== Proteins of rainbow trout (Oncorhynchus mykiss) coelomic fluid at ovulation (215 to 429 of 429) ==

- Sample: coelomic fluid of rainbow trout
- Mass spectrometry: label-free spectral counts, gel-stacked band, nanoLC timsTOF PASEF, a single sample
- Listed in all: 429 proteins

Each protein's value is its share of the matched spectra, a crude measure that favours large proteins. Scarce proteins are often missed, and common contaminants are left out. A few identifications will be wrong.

rank	id	name	abundance (%)
215	XP_021420857.2	uncharacterized protein si:ch211-183d21.1	0.058
216	XP_021429200.1	sialic acid synthase	0.058
217	XP_021437213.2	dipeptidyl peptidase 1	0.052
218	NP_001158699.1	peptidyl-prolyl cis-trans isomerase FKBP2 precursor	0.052
219	XP_036808485.1	fibulin-1 isoform X1	0.052
220	NP_001118206.1	simple type II keratin K8b (S2)	0.052
221	XP_021416012.1	alpha-N-acetylgalactosaminide alpha-2,6-sialyltransferase 1-like	0.052
222	XP_021431955.1	glucose-6-phosphate isomerase a	0.052
223	XP_021413104.1	EGF-containing fibulin-like extracellular matrix protein 1	0.052
224	XP_036814089.1	calcium/calmodulin-dependent protein kinase type II subunit delta isoform X1	0.052
225	XP_021416458.1	lysozyme g isoform X1	0.052
226	XP_021456136.2	clusterin	0.052
227	NP_001153967.1	C type lectin receptor B	0.052
228	XP_021414840.2	cathepsin S	0.052
229	XP_021424446.1	olfactomedin-4	0.052
230	XP_021428141.2	biotinidase isoform X1	0.052
231	XP_036817168.1	beta-hexosaminidase subunit alpha isoform X1	0.052
232	XP_036823687.1	ferroxidase HEPHL1	0.052
233	NP_001117775.1	nucleoside diphosphate kinase	0.052
234	XP_036794933.1	coagulation factor X	0.052
235	XP_021474236.1	cofilin-2	0.047
236	NP_001117880.1	complement component C8 gamma chain precursor	0.047
237	Q6UFZ9	14-3-3 protein beta/alpha-1	0.047
238	XP_021465271.2	inter-alpha-trypsin inhibitor heavy chain H3	0.047
239	XP_036801807.1	nidogen-1 isoform X1	0.047
240	XP_021424713.1	tubulin alpha chain	0.047
241	XP_036829524.1	von Willebrand factor isoform X1	0.047
242	XP_036812300.1	prosaposin isoform X1	0.047
243	XP_021459817.2	kininogen-1	0.047
244	XP_021414181.1	tubulin beta-4B chain-like	0.047
245	XP_021417136.2	C1GALT1-specific chaperone 1	0.047
246	XP_021454884.2	hepatocyte growth factor	0.047
247	XP_021443502.1	vitronectin	0.047
248	XP_036796134.1	low-density lipoprotein receptor-like	0.042
249	XP_036803657.1	enolase isoform X1	0.042
250	XP_036816913.1	malate dehydrogenase, cytoplasmic-like	0.042
251	XP_021461142.2	alpha-1-antitrypsin-like protein CM55-ST	0.042
252	XP_021449253.1	olfactomedin-4	0.042
253	XP_021455894.1	5'-nucleotidase	0.042
254	XP_036807454.1	angiotensin-converting enzyme 2	0.042
255	XP_021419099.1	L-lactate dehydrogenase B chain	0.042
256	NP_001117703.1	heat shock protein HSP 90-beta	0.042
257	NP_001118120.1	insulin-like growth factor-binding protein 7 precursor	0.042
258	XP_021471176.1	14-3-3 protein beta/alpha-2-like	0.042
259	XP_021421574.2	lactadherin isoform X1	0.042
260	XP_021423766.2	N-acetylmuramoyl-L-alanine amidase	0.042
261	XP_036806944.1	immunoglobulin lambda-like polypeptide 1	0.042
262	XP_036819321.1	transaldolase	0.042
263	XP_021439569.1	EGF-containing fibulin-like extracellular matrix protein 2	0.042
264	NP_001118090.1	complement component 7b precursor	0.042
265	XP_036803596.1	complement C3-like	0.042
266	XP_036791947.1	uncharacterized protein LOC110505637	0.037
267	NP_001117678.1	collagen, type I, alpha 1b precursor	0.037
268	XP_036795763.1	alpha-2-macroglobulin isoform X1	0.037
269	XP_021447265.1	apolipoprotein C-I	0.037
270	XP_036801323.1	complement C1q-like protein 2	0.037
271	XP_036846386.1	lipocalin	0.037
272	XP_036844001.1	agrin isoform X1	0.037
273	XP_036827709.1	programmed cell death 6-interacting protein isoform X1	0.037
274	XP_036819428.1	fibrillin-1-like isoform X1	0.037
275	XP_021430111.2	thrombospondin-1	0.037
276	XP_021439053.2	C4b-binding protein alpha chain isoform X1	0.037
277	XP_021440288.1	glutaminyl-peptide cyclotransferase	0.031
278	XP_021480531.2	complement C1q-like protein 2	0.031
279	XP_021411842.1	nucleoside diphosphate kinase B isoform X1	0.031
280	XP_036822635.1	low-density lipoprotein receptor-related protein 1B isoform X1	0.031
281	XP_036823822.1	complement C1q subcomponent subunit C	0.031
282	XP_036805675.1	uncharacterized protein LOC110493791	0.031
283	Q91195	Cystatin	0.031
284	XP_021417248.1	ribonuclease-like 3	0.031
285	XP_021421387.1	beta-2-microglobulin	0.031
286	XP_021467190.1	leucine-rich alpha-2-glycoprotein	0.031
287	XP_036833396.1	very low-density lipoprotein receptor isoform X1	0.031
288	XP_036841709.1	neuropilin-1a	0.031
289	XP_036789143.1	coagulation factor IXb	0.031
290	XP_021441036.1	cathepsin B	0.031
291	XP_036792500.1	fructose-1,6-bisphosphatase 1a isoform X1	0.031
292	XP_036791685.1	A disintegrin and metalloproteinase with thrombospondin motifs 13 isoform X1	0.031
293	XP_021442906.1	coagulation factor IX isoform X1	0.031
294	XP_021428346.1	polypeptide N-acetylgalactosaminyltransferase 4	0.031
295	XP_021423792.2	beta-2-glycoprotein 1 isoform X1	0.031
296	XP_021457660.1	apolipoprotein A-IV	0.031
297	NP_001117942.1	tyrosine 3-monooxygenase/tryptophan 5-monooxygenase activation protein, theta polypeptide a	0.031
298	XP_021422784.1	para-nitrobenzyl esterase	0.031
299	XP_021427176.1	carboxypeptidase B2	0.031
300	XP_021448430.2	endonuclease domain-containing 1 protein	0.031
301	XP_021455525.1	fructose-bisphosphate aldolase A	0.031
302	XP_021466807.1	multiple inositol polyphosphate phosphatase 1	0.031
303	XP_021468596.2	scinderin like b	0.031
304	XP_021449463.2	uncharacterized protein LOC110514348	0.031
305	XP_021429857.1	poly(U)-specific endoribonuclease-C	0.031
306	XP_021422118.1	properdin isoform X1	0.031
307	XP_021417654.2	adenylyl cyclase-associated protein 1	0.031
308	XP_036828918.1	14-3-3 protein beta/alpha-A	0.031
309	XP_036826571.1	ectonucleotide pyrophosphatase/phosphodiesterase family member 2 isoform X1	0.031
310	XP_036792380.1	albumin 2 isoform X1	0.026
311	XP_021433372.1	plasminogen activator inhibitor 1	0.026
312	XP_036823800.1	complement C1q subcomponent subunit B	0.026
313	XP_036815765.1	testican-2-like isoform X1	0.026
314	XP_036811281.1	papilin isoform X1	0.026
315	XP_021443198.2	delta-like protein C	0.026
316	XP_021442086.1	CD81 antigen	0.026
317	XP_021441525.1	midkine-B isoform X1	0.026
318	XP_021439602.1	saxitoxin and tetrodotoxin-binding protein 1	0.026
319	XP_021433884.1	ependymin	0.026
320	XP_036834390.1	transthyretin	0.026
321	XP_021465605.2	uncharacterized protein apof	0.026
322	XP_021413549.1	hemoglobin subunit beta-1-like	0.026
323	XP_021425750.1	cholesteryl ester transfer protein	0.026
324	XP_021419415.1	rab GDP dissociation inhibitor beta	0.026
325	XP_036813777.1	coagulation factor XIII A chain	0.026
326	XP_021420810.1	peptidyl-prolyl cis-trans isomerase B	0.026
327	XP_021424358.1	hyaluronidase-2	0.026
328	XP_021423888.2	catalase	0.026
329	XP_021425601.1	guanine nucleotide-binding protein G(I)/G(S)/G(T) subunit beta-1	0.026
330	XP_021446306.1	hyaluronan and proteoglycan link protein 1	0.026
331	XP_021467147.2	uncharacterized protein LOC110529338 isoform X1	0.026
332	XP_021476546.1	endoplasmic reticulum resident protein 44	0.026
333	XP_036799413.1	catenin alpha-1 isoform X1	0.026
334	XP_021431217.1	WAP, Kazal, immunoglobulin, Kunitz and NTR domain-containing protein 2	0.026
335	XP_036816403.1	vinculin isoform X1	0.026
336	XP_021446983.1	chordin-like protein 2 isoform X1	0.026
337	XP_036808559.1	palmitoyl-protein thioesterase 1 isoform X1	0.026
338	NP_001118020.1	ferritin H-2	0.026
339	NP_001118022.1	alpha-globin I	0.026
340	NP_001118193.1	pentraxin precursor	0.026
341	XP_021417129.1	glutathione S-transferase P	0.026
342	XP_036835604.1	neuronal cell adhesion molecule isoform X5	0.026
343	XP_021435593.1	renin receptor	0.021
344	XP_036814362.1	uncharacterized protein LOC110499932	0.021
345	XP_036802787.1	low-density lipoprotein receptor-related protein 1 isoform X1	0.021
346	XP_021456332.2	CD44 antigen	0.021
347	XP_021452472.1	glyceraldehyde-3-phosphate dehydrogenase 2 isoform X1	0.021
348	XP_021447067.1	lipocalin	0.021
349	XP_021430899.2	fatty acid binding protein 1-B.1-like	0.021
350	XP_021422718.2	deoxyribonuclease gamma	0.021
351	XP_021421083.2	supervillin isoform X3	0.021
352	XP_021431690.2	uncharacterized protein LOC110499107 isoform X1	0.021
353	XP_036795884.1	basement membrane-specific heparan sulfate proteoglycan core protein	0.021
354	XP_036830530.1	dnaJ homolog subfamily B member 11	0.021
355	XP_036844467.1	sushi, von Willebrand factor type A, EGF and pentraxin domain-containing protein 1 isoform X1	0.021
356	XP_036822522.1	alpha-amylase isoform X1	0.021
357	XP_036806809.1	elastase-1	0.021
358	XP_021419682.2	lumican	0.021
359	XP_021443504.1	methanethiol oxidase isoform X1	0.021
360	XP_021442206.2	xaa-Pro dipeptidase isoform X2	0.021
361	NP_001158537.1	C4b-binding protein alpha chain precursor	0.021
362	NP_001117781.1	LECT2 neutrophil chemotactic factor precursor	0.021
363	NP_001117679.1	collagen alpha-2(I) chain precursor	0.021
364	XP_021429991.2	protein Z-dependent protease inhibitor-like isoform X1	0.021
365	NP_001117943.1	14-3-3C2 protein	0.021
366	XP_036814252.1	fibrinogen beta chain	0.021
367	XP_021480039.1	apolipoprotein A-IV	0.021
368	XP_021441668.2	B-cadherin	0.021
369	NP_001117852.1	complement C1r subcomponent precursor	0.021
370	XP_021416581.2	platelet-derived growth factor receptor beta isoform X1	0.021
371	XP_021418842.1	interleukin-1 receptor accessory protein isoform X1	0.021
372	XP_021420439.2	multiple inositol polyphosphate phosphatase 1 isoform X1	0.021
373	XP_021420756.2	angiotensin-converting enzyme isoform X1	0.021
374	XP_021464728.1	adenosylhomocysteinase B	0.021
375	XP_021471654.2	syntenin-1	0.021
376	XP_036797473.1	extracellular serine/threonine protein kinase FAM20C	0.021
377	XP_021453770.2	complement C1q-like protein 2	0.021
378	NP_001117732.1	apolipoprotein C-II precursor	0.016
379	NP_001117931.1	Na/K ATPase alpha subunit isoform 1c	0.016
380	XP_021468960.1	selenoprotein Pb	0.016
381	NP_001118073.1	differentially regulated trout protein 1 precursor	0.016
382	NP_001118076.1	lipoprotein lipase precursor	0.016
383	XP_036822205.1	epidermal growth factor receptor	0.016
384	XP_036807076.1	growth arrest-specific protein 6 isoform X1	0.016
385	XP_036806843.1	dystroglycan	0.016
386	XP_036799352.1	glutathione peroxidase 3-like	0.016
387	XP_036794113.1	synaptic vesicle membrane protein VAT-1 homolog	0.016
388	XP_036816680.1	collagen alpha-1(I) chain	0.016
389	XP_021458783.1	prostaglandin D2 synthase a isoform X1	0.016
390	XP_021450361.1	apolipoprotein M	0.016
391	XP_021442138.1	nucleobindin-2a isoform X1	0.016
392	XP_021439140.1	glypican-4	0.016
393	XP_021433263.1	cysteine-rich with EGF-like domain protein 2 isoform X1	0.016
394	XP_021427891.2	type-4 ice-structuring protein	0.016
395	XP_021424881.2	uncharacterized protein LOC110494266	0.016
396	XP_021421906.2	nucleobindin-2 isoform X2	0.016
397	XP_021414417.2	uncharacterized protein LOC110486889 isoform X1	0.016
398	NP_001233251.1	properdin P factor complement 2 precursor	0.016
399	NP_001123464.1	otolith matrix protein OMM-64 precursor	0.016
400	krt18	Keratin, type I cytoskeletal 18	0.016
401	NP_001118174.1	SPARC precursor	0.016
402	NP_001117666.1	ubiquitin	0.016
403	XP_036802882.1	basement membrane-specific heparan sulfate proteoglycan core protein isoform X1	0.016
404	XP_021413552.1	hemoglobin subunit alpha	0.016
405	NP_001117944.1	14-3-3E1 protein	0.016
406	XP_021437988.2	alpha-2-macroglobulin isoform X1	0.016
407	XP_036821656.1	alpha-2-macroglobulin-P isoform X1	0.016
408	NP_001268327.1	ERp57 precursor	0.016
409	XP_021411869.2	beta-Ala-His dipeptidase	0.016
410	NP_001118023.1	hemoglobin subunit alpha	0.016
411	NP_001118051.1	gonadal-soma derived growth factor precursor	0.016
412	NP_001158629.1	Profilin-1	0.016
413	XP_021412577.2	zona pellucida sperm-binding protein 3	0.016
414	XP_021413834.1	myosin-9 isoform X1	0.016
415	XP_021417707.2	probable thiopurine S-methyltransferase isoform X1	0.016
416	XP_021427100.1	pro-cathepsin H	0.016
417	XP_021438055.1	periostin isoform X1	0.016
418	XP_021445209.2	laminin subunit gamma-1	0.016
419	XP_021457811.1	betaine--homocysteine S-methyltransferase 1	0.016
420	XP_021464034.2	vitamin K-dependent protein Z	0.016
421	XP_021466674.1	inhibin alpha chain	0.016
422	XP_021467018.2	phospholipase B1, membrane-associated	0.016
423	XP_021469737.1	calreticulin 3b	0.016
424	XP_036795071.1	metalloproteinase inhibitor 2-like	0.016
425	XP_036808654.1	ladderlectin-like isoform X1	0.016
426	XP_036825027.1	C3 and PZP-like alpha-2-macroglobulin domain-containing protein 8	0.016
427	XP_021447252.1	apolipoprotein A-IV-like	0.016
428	XP_021433198.1	calumenin-A isoform X1	0.016
429	XP_036834728.1	alpha-2-HS-glycoprotein	0.016